**Kinetochore protein Nuf2 (NUF2) in Homo sapiens (entries 1 to 236 of 472)**

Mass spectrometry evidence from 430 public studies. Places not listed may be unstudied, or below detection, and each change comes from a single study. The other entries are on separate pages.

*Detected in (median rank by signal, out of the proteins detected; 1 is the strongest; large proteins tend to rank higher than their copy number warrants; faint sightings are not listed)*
- HaCaT cells (Homo sapiens with Human alphaherpesvirus 1); no. 880 of 5800 (1 study)
- embryoid bodies; no. 1100 of 7200 (1 study)
- LM2 cells; no. 1300 of 7400 (1 study)
- NCI-H929 cells; no. 1400 of 8500 (1 study)
- giant cell tumor of bone cells; no. 1300 of 7000 (1 study)
- HPAC cells; no. 1200 of 6100 (1 study)
- trophectoderm-like cells; no. 1600 of 8600 (1 study)
- CHME3 cells; no. 1100 of 3800 (1 study)
- 1BR3-hTERT cells; no. 1600 of 7400 (1 study)
- NBL-S cells; no. 1200 of 3900 (1 study)
- NALM-6 cells; no. 1700 of 8100 (1 study)
- TIG-3 cells; no. 1600 of 6700 (1 study)
- OVCAR-8 cells; no. 1600 of 6600 (1 study)
- Ewing sarcoma cells; no. 1700 of 7300 (1 study)
- AC16 cells (Homo sapiens with Severe acute respiratory syndrome coronavirus 2); no. 1400 of 4400 (1 study)
- osteosarcoma cells; no. 1900 of 7100 (1 study)
- ERα-CALUX cells; no. 1500 of 4700 (1 study)
- H460 cells; no. 1800 of 6500 (1 study)
- bone marrow mesenchymal stem cells; no. 1900 of 7100 (1 study)
- blastocyst; no. 1800 of 5800 (1 study)
- HLE-B3 cells; no. 1600 of 4600 (1 study)
- placenta barrier model; no. 2000 of 7000 (1 study)
- OCI-Ly1 cells; no. 2100 of 7900 (1 study)
- lymphoma cell lines; no. 2300 of 9100 (1 study)
- T24 cells; no. 1800 of 5700 (3 studies, 1400 to 2800)
- U2OS cells; no. 1800 of 5400 (17 studies, middle half 1400 to 2800)
- BLM cells; no. 2200 of 7700 (1 study)
- 2-cell embryo; no. 1900 of 6100 (1 study)
- Panc 10.05 cells; no. 1900 of 5500 (1 study)
- BT-549 cells; no. 2100 of 7000 (3 studies, 1800 to 2400)
- LX-2 cells; no. 2200 of 7300 (2 studies, 2100 to 2300)
- cultured breast cell line; no. 2200 of 6900 (1 study)
- mammary epithelial and breast cancer cell lines; no. 1700 of 4300 (1 study)
- foreskin fibroblasts; no. 2200 of 7200 (1 study)
- BT-20 cells; no. 2400 of 8100 (1 study)
- RC-K8 cells; no. 2300 of 7800 (1 study)
- OECM-1 cells; no. 2200 of 6700 (1 study)
- JJN-3 cells; no. 2400 of 8400 (1 study)
- HT-1080 cells; no. 2400 of 8500 (2 studies, 1800 to 3100)
- MD55A3 cells; no. 2300 of 7700 (1 study)
- germinal vesicle oocytes; no. 2100 of 6000 (1 study)
- osteoblasts; no. 2300 of 7100 (1 study)
- hTERT RPE-1 cells; no. 2400 of 7100 (3 studies, 2400 to 3400)
- NCI-H1975 cells; no. 2500 of 7900 (1 study)
- SEM cells; no. 2500 of 8100 (1 study)
- A673 cells; no. 2200 of 5900 (2 studies, 1700 to 2600)
- embryonic stem cells; no. 2600 of 8100 (4 studies, 1700 to 3700)
- MAST109 cells; no. 2700 of 8700 (1 study)
- Kasumi-1 cells; no. 1900 of 4200 (3 studies, 1200 to 3500)
- MDA-MB-231 cells; no. 2300 of 6200 (17 studies, middle half 1400 to 2900)
- neural stem cells; no. 2700 of 8400 (2 studies, 2400 to 3100)
- U1 cells (Homo sapiens with Human immunodeficiency virus 1); no. 2400 of 6400 (1 study)
- renal proximal tubular epithelial cells; no. 2600 of 7500 (1 study)
- HFFF-TERT fibroblasts (Homo sapiens with Vaccinia virus); no. 2500 of 6900 (2 studies, 2500 to 2600)
- COR-L24 cells; no. 2800 of 8500 (1 study)
- renal proximal tubular epithelial cells (Homo sapiens with BK polyomavirus); no. 2600 of 7500 (1 study)
- stem cell-derived cerebral organoids; no. 2300 of 5600 (1 study)
- SaOS-2 cells; no. 2600 of 7000 (1 study)
- MNT-1 cells; no. 2300 of 5800 (2 studies, 1500 to 3100)
- HFFF-TERT fibroblasts; no. 2600 of 6900 (2 studies, 2500 to 2600)
- Mast97 cells; no. 2900 of 8700 (1 study)
- AC16 cells; no. 2500 of 6500 (2 studies, 2300 to 2700)
- H1299 cells; no. 2700 of 7300 (3 studies, 2500 to 4500)
- 22Rv1 cells; no. 2500 of 6100 (2 studies, 1700 to 3300)
- T cells; no. 2300 of 4900 (2 studies, 2200 to 2300)
- SK-MEL-147 cells; no. 2900 of 8000 (1 study)
- MDA-MB-468 cells; no. 3100 of 8800 (2 studies, 2600 to 3500)
- NCI-H1568 cells; no. 2800 of 7200 (1 study)
- T-ALL cells; no. 2800 of 7500 (1 study)
- iPS cells; no. 2200 of 4300 (3 studies, 2100 to 3400)
- U937 cells; no. 2400 of 5400 (6 studies, 1300 to 3200)
- iPSC-derived astrocytes (Homo sapiens with JC polyomavirus); no. 2900 of 7600 (1 study)
- PEO1 cells; no. 2700 of 6300 (1 study)
- MIA PaCa-2 cells; no. 2600 of 6100 (7 studies, 870 to 3300)
- CD4+ CAR-T cells; no. 2400 of 5100 (1 study)
- SW1990 cells; no. 2800 of 7000 (1 study)
- TT cells; no. 3100 of 8100 (1 study)
- iPSC-derived cardiomyocyte differentiation culture; no. 2300 of 4400 (1 study)
- DAOY cells; no. 2600 of 5900 (2 studies, 2400 to 2800)
- OCI cells; no. 1800 of 2900 (1 study)
- KBM-7 cells; no. 3000 of 7500 (1 study)
- HMEC-1 cells; no. 2000 of 3300 (1 study)
- MOLT-4 cells; no. 2600 of 5600 (2 studies, 2600 to 2700)
- GSC456 glioblastoma stem cells; no. 3000 of 7000 (1 study)
- K562 cells; no. 2900 of 6900 (17 studies, middle half 2500 to 3200)
- T47D cells; no. 2700 of 5800 (2 studies, 2600 to 2800)
- ovarian clear cell carcinoma cells; no. 2800 of 6100 (1 study)
- H9 embryonic stem cells; no. 2400 of 4600 (1 study)
- A431 cells; no. 3200 of 8000 (2 studies, 2500 to 3900)
- TEX cells; no. 3000 of 6800 (1 study)
- neural progenitor cells; no. 3100 of 7300 (3 studies, 2300 to 3600)
- Ishikawa cells; no. 3000 of 6800 (1 study)
- U251 cells; no. 2900 of 6600 (2 studies, 2600 to 3300)
- UT-7 cells; no. 2800 of 5900 (1 study)
- induced pluripotent stem cells; no. 3200 of 7800 (10 studies, middle half 2800 to 3500)
- luminal progenitor cells; no. 2800 of 5800 (1 study)
- HUVEC-CS cells; no. 2800 of 5900 (1 study)
- iPSC-derived neurons; no. 2900 of 6300 (2 studies, 2600 to 3200)
- K029A cells; no. 3000 of 6600 (1 study)
- fibroblasts (Homo sapiens with Murine respirovirus); no. 3100 of 7300 (1 study)
- esophagus; no. 2900 of 6000 (1 study)
- SH-SY5Y cells; no. 3300 of 8000 (10 studies, middle half 2700 to 3800)
- A375 cells; no. 3200 of 7400 (4 studies, 940 to 4700)
- SKOV3-IP1 cells; no. 3000 of 6300 (1 study)
- SK-N-BE(2)-C cells; no. 2600 of 4700 (1 study)
- SK-MEL-28 cells; no. 3900 of 11000 (1 study)
- cultured cancer cells; no. 3400 of 8300 (1 study)
- T-REx-293 cells; no. 3200 of 7100 (2 studies, 2700 to 3600)
- HEK293 Flp-In cells; no. 3400 of 8400 (1 study)
- LPS141 cells; no. 3100 of 6600 (1 study)
- EA.hy926 cells; no. 3300 of 7900 (2 studies, 2800 to 3900)
- SNU-C5 cells (Homo sapiens with Escherichia coli); no. 3600 of 9100 (1 study)
- HCT116 cells; no. 3100 of 6700 (13 studies, middle half 2900 to 3400)
- Panc-1 cells; no. 3100 of 6600 (5 studies, 2600 to 3600)
- HAP1 cells; no. 3200 of 7100 (9 studies, middle half 2400 to 3700)
- HaCaT cells; no. 3500 of 8400 (3 studies, 800 to 3800)
- mesangial cells; no. 3200 of 6800 (1 study)
- iPSC-derived neuronal cells; no. 3300 of 7600 (1 study)
- OCI-AML5 cells; no. 2900 of 5900 (1 study)
- THP-1 cells; no. 3000 of 6100 (6 studies, 2800 to 3700)
- HL-60 cells; no. 2900 of 5700 (3 studies, 2400 to 3700)
- RPMI-8226 cells; no. 3000 of 6200 (2 studies, 2700 to 3400)
- ES-2 cells; no. 2700 of 4800 (1 study)
- OV81.2 cells; no. 3300 of 7200 (1 study)
- HEL92.1.7 cells; no. 3000 of 5800 (1 study)
- MM.1S cells; no. 3200 of 6800 (5 studies, 1700 to 4000)
- GAMG cells; no. 3300 of 7000 (2 studies, 3000 to 3500)
- SNU-C5 cells; no. 3500 of 8000 (1 study)
- SW480 cells; no. 3400 of 7400 (6 studies, 3100 to 4500)
- AsPC-1 cells; no. 3200 of 6700 (1 study)
- KG-1 cells; no. 3100 of 6000 (1 study)
- OCI-AML3 cells; no. 2800 of 5200 (2 studies, 2200 to 3500)
- CD8+ CAR-T cells; no. 3200 of 6400 (1 study)
- MFM223 and MDA-MB-231 cells; no. 3300 of 6900 (1 study)
- urothelial cells; no. 3400 of 7500 (1 study)
- bone marrow mesenchymal stromal cells; no. 3000 of 5800 (1 study)
- Jurkat cells; no. 3500 of 7600 (6 studies, 2400 to 5100)
- SKM-1 cells; no. 3100 of 6000 (1 study)
- SNU-387 cells; no. 3200 of 6300 (2 studies, 2900 to 3400)
- OVCAR-3 cells; no. 3700 of 8700 (2 studies, 3600 to 3800)
- SU.86.86 cells; no. 3600 of 7900 (1 study)
- HEK293T cells; no. 3400 of 7000 (23 studies, middle half 2600 to 4000)
- 293T cells (Homo sapiens with Severe acute respiratory syndrome coronavirus 2); no. 3600 of 7600 (1 study)
- OPM-2 cells; no. 3700 of 8100 (1 study)
- 293T cells; no. 3600 of 7600 (1 study)
- RPE-1 cells; no. 2800 of 4600 (1 study)
- OCI-AML2 cells; no. 3200 of 6100 (1 study)
- LP-1 cells; no. 3700 of 8100 (1 study)
- KYSE-270 cells; no. 3800 of 8300 (1 study)
- MRC-5 cells; no. 2500 of 3500 (1 study)
- AML cells; no. 3100 of 5700 (1 study)
- glioblastoma cells; no. 3900 of 8700 (2 studies, 1300 to 6500)
- skin fibroblasts; no. 3400 of 6500 (2 studies, 1400 to 5300)
- KCNR cells; no. 3900 of 8700 (1 study)
- Caco-2 cells; no. 3600 of 7400 (1 study)
- KG-1a cells; no. 3200 of 6000 (1 study)
- LNCaP AI cells; no. 3400 of 6700 (1 study)
- telencephalic organoids; no. 3200 of 5900 (1 study)
- HK-2 cells (Homo sapiens with Severe acute respiratory syndrome coronavirus 2); no. 2800 of 4300 (1 study)
- A1847 cells; no. 2800 of 4400 (1 study)
- Flp-In 293 cells; no. 3700 of 7700 (1 study)
- ML-2 cells; no. 3200 of 5800 (1 study)
- JeKo-1 cells; no. 3100 of 5500 (1 study)
- urothelial cells (Homo sapiens with BK polyomavirus); no. 3700 of 7500 (1 study)
- HEK293 cells; no. 3600 of 7200 (23 studies, middle half 2700 to 4100)
- HFFF-TERT fibroblasts (Homo sapiens with human cytomegalovirus); no. 3600 of 7300 (1 study)
- SUM159PT cells; no. 3200 of 5500 (3 studies, 2500 to 3200)
- SW620 cells; no. 3800 of 7900 (1 study)
- RKO cells; no. 3600 of 7100 (4 studies, 3100 to 4300)
- fibroblasts; no. 3700 of 7500 (2 studies, 3100 to 4300)
- Hs 578T cells; no. 3300 of 5800 (1 study)
- RPTEC/TERT1 cells; no. 2700 of 4000 (1 study)
- keratinocytes; no. 2800 of 4200 (1 study)
- BT-474 cells; no. 3400 of 6100 (3 studies, 3100 to 4100)
- EGI-1 cells; no. 3300 of 5800 (1 study)
- THP-1 macrophages; no. 2800 of 4000 (2 studies, 1600 to 3900)
- BJ-5ta cells; no. 3500 of 6400 (1 study)
- 1321N1 cells; no. 4500 of 11000 (1 study)
- Caco-2 cells (Homo sapiens with Severe acute respiratory syndrome coronavirus 2); no. 3800 of 7400 (1 study)
- peripheral blood AML blasts; no. 3300 of 5500 (1 study)
- Mono-Mac-6 cells; no. 3400 of 6000 (1 study)
- endometrium; no. 2800 of 4000 (1 study)
- cervical squamous cell carcinoma cells; no. 3500 of 6300 (1 study)
- MM6 cells; no. 3400 of 5900 (1 study)
- testis; no. 3400 of 5700 (1 study)
- mesenchymal stem cells; no. 3700 of 6900 (2 studies, 3500 to 4000)
- iPSC-derived cardiomyocytes; no. 4200 of 8600 (2 studies)
- IMR-90 cells; no. 3900 of 7500 (1 study)
- SIG-M5 cells; no. 3500 of 5800 (1 study)
- NB4 cells; no. 3500 of 6000 (1 study)
- SK-N-BE(2) cells (Homo sapiens with Human alphaherpesvirus 3); no. 3400 of 5600 (1 study)
- WM239A cells; no. 3900 of 7200 (1 study)
- SK-N-BE(2) cells; no. 3700 of 6600 (2 studies, 3500 to 3900)
- Flp-In T-REx 293 cells; no. 4200 of 8300 (1 study)
- peripheral blood leukemia cells; no. 3500 of 5800 (1 study)
- MEL202 R625G-DEG cells; no. 4200 of 7900 (1 study)
- U-87 MG cells; no. 4000 of 7400 (1 study)
- PL-21 cells; no. 3600 of 5700 (1 study)
- synovial fibroblasts; no. 3600 of 6000 (1 study)
- SNU-423 cells; no. 3800 of 6600 (1 study)
- ARPE-19 cells; no. 4300 of 8300 (1 study)
- Huh7 cells (Homo sapiens with Severe acute respiratory syndrome coronavirus 2); no. 4100 of 7600 (1 study)
- RS4;11 cells; no. 3600 of 5800 (1 study)
- SET-2 cells; no. 3700 of 5900 (1 study)
- MDA-MB-231-LM2 cells; no. 3600 of 5600 (1 study)
- LNCaP cells; no. 3900 of 6700 (3 studies, 2700 to 5400)
- PNT1A cells; no. 3500 of 5300 (1 study)
- Ramos cells; no. 3900 of 6700 (2 studies, 3400 to 4500)
- MOLM-13 cells; no. 4200 of 7600 (2 studies, 4000 to 4400)
- induced neurons; no. 4400 of 8100 (2 studies, 1900 to 6800)
- A549 cells; no. 4400 of 8000 (7 studies, 2800 to 5400)
- A2780 cells; no. 4300 of 7600 (2 studies, 4200 to 4300)
- PLB-985 cells; no. 3800 of 5900 (1 study)
- DLD-1 cells; no. 4700 of 9300 (2 studies, 3800 to 5700)
- SD-1 cells; no. 3700 of 5700 (1 study)
- GP2d cells; no. 4000 of 6700 (1 study)
- umbilical vein endothelial cells; no. 3800 of 5900 (2 studies, 3200 to 4400)
- tumor pericytes; no. 3700 of 5600 (1 study)
- EOL-1 cells; no. 3800 of 5900 (1 study)
- Calu-3 cells (Homo sapiens with Severe acute respiratory syndrome coronavirus 2); no. 4300 of 7400 (3 studies, 3300 to 4900)
- SK-MEL-2 cells; no. 4000 of 6600 (1 study)
- cancer cell lines; no. 4100 of 6900 (2 studies, 4100 to 4200)
- pericytes (Homo sapiens with Human immunodeficiency virus 1 with Severe acute respiratory syndrome coronavirus 2); no. 4000 of 6500 (1 study)
- MCF-7 cells; no. 4400 of 7600 (12 studies, middle half 3500 to 4900)
- A549 cells (Homo sapiens with Simian adenovirus Y25 with Severe acute respiratory syndrome coronavirus 2); no. 4000 of 6400 (1 study)
- A549-ACE2 cells; no. 3900 of 5700 (2 studies, 3600 to 4100)
- HMC3 cells; no. 4600 of 8100 (2 studies, 4400 to 4800)
- pericytes; no. 4100 of 6500 (1 study)
- DU145 cells; no. 4000 of 6000 (1 study)
- Hep3B2.1-7 cells; no. 4200 of 6600 (1 study)
- NCI-H2030 cells; no. 3900 of 5600 (2 studies, 3500 to 4300)
- OV231 cells; no. 4400 of 7200 (1 study)
- gastric cancer cell lines; no. 4500 of 7500 (1 study)
- Calu-3 cells; no. 4500 of 7400 (2 studies, 4100 to 4900)
- pericytes (Homo sapiens with Severe acute respiratory syndrome coronavirus 2); no. 4200 of 6500 (1 study)
- NCI-H292 cells; no. 4000 of 6000 (1 study)